SPG20, Uncharacterized protein in Sus scrofa [ENSSSCP00000009983]

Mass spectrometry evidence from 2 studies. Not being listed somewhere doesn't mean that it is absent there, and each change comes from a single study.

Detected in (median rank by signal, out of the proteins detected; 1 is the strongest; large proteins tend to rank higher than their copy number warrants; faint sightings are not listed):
* left atrium [no. 1700 of 5200 (1 study)]
* left ventricle [no. 1900 of 5000 (1 study)]
* right atrium [no. 1900 of 5200 (1 study)]
* right ventricle [no. 2000 of 5000 (1 study)]
* pituitary gland [no. 3700 of 6400 (1 study)]